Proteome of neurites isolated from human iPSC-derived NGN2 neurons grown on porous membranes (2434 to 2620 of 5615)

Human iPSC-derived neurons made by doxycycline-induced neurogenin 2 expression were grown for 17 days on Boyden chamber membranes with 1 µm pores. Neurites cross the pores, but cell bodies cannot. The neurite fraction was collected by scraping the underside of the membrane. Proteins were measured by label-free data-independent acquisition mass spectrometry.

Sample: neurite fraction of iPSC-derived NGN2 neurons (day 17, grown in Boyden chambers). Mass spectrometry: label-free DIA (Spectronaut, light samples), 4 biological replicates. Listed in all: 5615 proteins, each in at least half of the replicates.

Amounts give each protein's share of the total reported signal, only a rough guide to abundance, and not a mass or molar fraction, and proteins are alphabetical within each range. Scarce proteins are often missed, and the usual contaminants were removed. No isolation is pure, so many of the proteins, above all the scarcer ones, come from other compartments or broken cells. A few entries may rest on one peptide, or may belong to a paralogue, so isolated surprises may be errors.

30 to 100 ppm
gene_name,name
AARS2,"Alanine--tRNA ligase, mitochondrial"
ABL1,Tyrosine-protein kinase ABL1
ACAA1,"3-ketoacyl-CoA thiolase, peroxisomal"
ACIN1,Apoptotic chromatin condensation inducer in the nucleus
ACSF3,"Malonate--CoA ligase ACSF3, mitochondrial"
ADAM9,Disintegrin and metalloproteinase domain-containing protein 9
ADAP1,Arf-GAP with dual PH domain-containing protein 1
ADGRG1,Adhesion G-protein coupled receptor G1
AMT,"Aminomethyltransferase, mitochondrial"
ANKS1A,Ankyrin repeat and SAM domain-containing protein 1A
ARFGEF1,Brefeldin A-inhibited guanine nucleotide-exchange protein 1
ARHGAP21,Rho GTPase-activating protein 21
ARMT1,Damage-control phosphatase ARMT1
ARPIN,Arpin
ASAH1,Acid ceramidase
ASAP2,"Arf-GAP with SH3 domain, ANK repeat and PH domain-containing protein 2"
ATP13A1,Endoplasmic reticulum transmembrane helix translocase
ATP5F1E,"ATP synthase F(1) complex subunit epsilon, mitochondrial"
ATP6V1F,V-type proton ATPase subunit F
ATPAF2,ATP synthase mitochondrial F1 complex assembly factor 2
BACE1,Beta-secretase 1
BCAP31,B-cell receptor-associated protein 31
BLTP3A,Bridge-like lipid transfer protein family member 3A
BTBD8,BTB/POZ domain-containing protein 8
CA11,Carbonic anhydrase-related protein 11
CABLES2,CDK5 and ABL1 enzyme substrate 2
CAMK4,Calcium/calmodulin-dependent protein kinase type IV
CAT,Catalase
CCM2,Cerebral cavernous malformations 2 protein
CCNT1,Cyclin-T1
CDH10,Cadherin-10
CDV3,Protein CDV3 homolog
CELSR3,Cadherin EGF LAG seven-pass G-type receptor 3
CENPF,Centromere protein F
CHRAC1,Chromatin accessibility complex protein 1
CLCN4,H(+)/Cl(-) exchange transporter 4
CNR1,Cannabinoid receptor 1
COX7C,"Cytochrome c oxidase subunit 7C, mitochondrial"
CPLX2,Complexin-2
CPNE4,Copine-4
CTSB,Cathepsin B
CTTNBP2,Cortactin-binding protein 2
DAD1,Dolichyl-diphosphooligosaccharide--protein glycosyltransferase subunit DAD1
DAGLB,Diacylglycerol lipase-beta
DDX54,ATP-dependent RNA helicase DDX54
DMXL1,DmX-like protein 1
DNAJC2,DnaJ homolog subfamily C member 2
EARS2,"Nondiscriminating glutamyl-tRNA synthetase EARS2, mitochondrial"
EIF2B2,Translation initiation factor eIF2B subunit beta
EIF3C,Eukaryotic translation initiation factor 3 subunit C
EMC2,ER membrane protein complex subunit 2
EMC3,ER membrane protein complex subunit 3
EVL,Ena/VASP-like protein
EXOC6B,Exocyst complex component 6B
FBXL20,F-box/LRR-repeat protein 20
FBXW9,F-box/WD repeat-containing protein 9
FNTB,Protein farnesyltransferase subunit beta
FUCA1,Tissue alpha-L-fucosidase
GABARAP,Gamma-aminobutyric acid receptor-associated protein
GCLC,Glutamate--cysteine ligase catalytic subunit
GFM2,"Ribosome-releasing factor 2, mitochondrial"
GFPT1,Glutamine--fructose-6-phosphate aminotransferase [isomerizing] 1
GGH,Gamma-glutamyl hydrolase
GHITM,Growth hormone-inducible transmembrane protein
GLDC,"Glycine dehydrogenase (decarboxylating), mitochondrial"
GMIP,GEM-interacting protein
GSDME,Gasdermin-E
H1-4,Histone H1.4
H3-7,Histone H3-7
HK2,Hexokinase-2
IBA57,"Iron-sulfur cluster assembly factor IBA57, mitochondrial"
ITPK1,Inositol-tetrakisphosphate 1-kinase
JAM2,Junctional adhesion molecule B
JAM3,Junctional adhesion molecule C
KCNB2,Potassium voltage-gated channel subfamily B member 2
KIF5A,Kinesin heavy chain isoform 5A
KIRREL1,Kin of IRRE-like protein 1
KPNA4,Importin subunit alpha-3
LAMTOR2,Ragulator complex protein LAMTOR2
LCLAT1,Lysocardiolipin acyltransferase 1
LPGAT1,Acyl-CoA:lysophosphatidylglycerol acyltransferase 1
MANF,Mesencephalic astrocyte-derived neurotrophic factor
MAP2K2,Dual specificity mitogen-activated protein kinase kinase 2
MCAT,"Malonyl-CoA-acyl carrier protein transacylase, mitochondrial"
MCF2L,Guanine nucleotide exchange factor DBS
MCM7,DNA replication licensing factor MCM7
ME1,NADP-dependent malic enzyme
MICAL3,[F-actin]-monooxygenase MICAL3
MINDY3,Ubiquitin carboxyl-terminal hydrolase MINDY-3
MPP3,MAGUK p55 subfamily member 3
MRPL49,Large ribosomal subunit protein mL49
MRPS2,Small ribosomal subunit protein uS2m
MSMO1,Methylsterol monooxygenase 1
MSTO1,Protein misato homolog 1
MT-ND5,NADH-ubiquinone oxidoreductase chain 5
MTIF2,"Translation initiation factor IF-2, mitochondrial"
MTMR2,"Phosphatidylinositol-3,5-bisphosphate 3-phosphatase MTMR2"
MTX2,Metaxin-2
NACAD,NAC-alpha domain-containing protein 1
NAE1,NEDD8-activating enzyme E1 regulatory subunit
NAGA,Alpha-N-acetylgalactosaminidase
ODR4,Protein odr-4 homolog
OGT,UDP-N-acetylglucosamine--peptide N-acetylglucosaminyltransferase 110 kDa subunit
OPA3,Optic atrophy 3 protein
PARL,"Presenilin-associated rhomboid-like protein, mitochondrial"
PAXX,Protein PAXX
PCBP3,Poly(rC)-binding protein 3
PCLO,Protein piccolo
PCYOX1L,Prenylcysteine oxidase 1-like
PEX5L,PEX5-related protein
PFDN2,Prefoldin subunit 2
PHAF1,Phagosome assembly factor 1
PIGT,GPI-anchor transamidase component PIGT
PIH1D1,PIH1 domain-containing protein 1
PNKD,Probable thioesterase PNKD
PON2,Serum paraoxonase/arylesterase 2
PPIP5K1,Inositol hexakisphosphate and diphosphoinositol-pentakisphosphate kinase 1
PPP1R11,E3 ubiquitin-protein ligase PPP1R11
PPP4R1,Serine/threonine-protein phosphatase 4 regulatory subunit 1
PPTC7,Protein phosphatase PTC7 homolog
PRKCI,Protein kinase C iota type
PSMD8,26S proteasome non-ATPase regulatory subunit 8
PTPN23,Tyrosine-protein phosphatase non-receptor type 23
PUF60,Poly(U)-binding-splicing factor PUF60
PVR,Poliovirus receptor
RAB11FIP2,Rab11 family-interacting protein 2
RABGGTB,Geranylgeranyl transferase type-2 subunit beta
RALGPS2,Ras-specific guanine nucleotide-releasing factor RalGPS2
RAP1GAP2,Rap1 GTPase-activating protein 2
RETREG2,Reticulophagy regulator 2
RGL2,Ral guanine nucleotide dissociation stimulator-like 2
RGS12,Regulator of G-protein signaling 12
RPS17,Small ribosomal subunit protein eS17
RPS8,Small ribosomal subunit protein eS8
RPTOR,Regulatory-associated protein of mTOR
SCAI,Protein SCAI
SDSL,Serine dehydratase-like
SEMA4C,Semaphorin-4C
SEPHS2,"Selenide, water dikinase 2"
SERPINH1,Serpin H1
SGPL1,Sphingosine-1-phosphate lyase 1
SLC25A10,Mitochondrial dicarboxylate carrier
SLC35F6,Solute carrier family 35 member F6
SLC5A7,High affinity choline transporter 1
SLC8A1,Sodium/calcium exchanger 1
SLITRK3,SLIT and NTRK-like protein 3
SNRPGP15/SNRPG,Putative small nuclear ribonucleoprotein G-like protein 15
SORBS2,Sorbin and SH3 domain-containing protein 2
SORD,Sorbitol dehydrogenase
SOS1,Son of sevenless homolog 1
SRCAP,Helicase SRCAP
SRSF3,Serine/arginine-rich splicing factor 3
STK3,Serine/threonine-protein kinase 3
STT3A,Dolichyl-diphosphooligosaccharide--protein glycosyltransferase subunit STT3A
STX17,Syntaxin-17
STXBP5L,Syntaxin-binding protein 5-like
SUCLG1,"Succinate--CoA ligase [ADP/GDP-forming] subunit alpha, mitochondrial"
SYNE2,Nesprin-2
SYNRG,Synergin gamma
TANGO6,Transport and Golgi organization protein 6 homolog
TBC1D10B,TBC1 domain family member 10B
TECPR1,Tectonin beta-propeller repeat-containing protein 1
TECR,Very-long-chain enoyl-CoA reductase
TM7SF2,Delta(14)-sterol reductase TM7SF2
TMED8,Protein TMED8
TMEM245,Transmembrane protein 245
TNIK,TRAF2 and NCK-interacting protein kinase
TRAPPC4,Trafficking protein particle complex subunit 4
TRAPPC5,Trafficking protein particle complex subunit 5
TTC9C,Tetratricopeptide repeat protein 9C
TUBA3C/TUBA3D,Tubulin alpha-3C chain
UBASH3B,Ubiquitin-associated and SH3 domain-containing protein B
UBE2A,Ubiquitin-conjugating enzyme E2 A
UBR1,E3 ubiquitin-protein ligase UBR1
UNC119B,Protein unc-119 homolog B
UNC5C,Netrin receptor UNC5C
USO1,General vesicular transport factor p115
VKORC1,Vitamin K epoxide reductase complex subunit 1
VPS33B,Vacuolar protein sorting-associated protein 33B
VPS8,Vacuolar protein sorting-associated protein 8 homolog
VTA1,Vacuolar protein sorting-associated protein VTA1 homolog
WASF2,Actin-binding protein WASF2
WASHC3,WASH complex subunit 3
WBP11,WW domain-binding protein 11
WDR13,WD repeat-containing protein 13
ZMPSTE24,CAAX prenyl protease 1 homolog
ZNF571,Zinc finger protein 571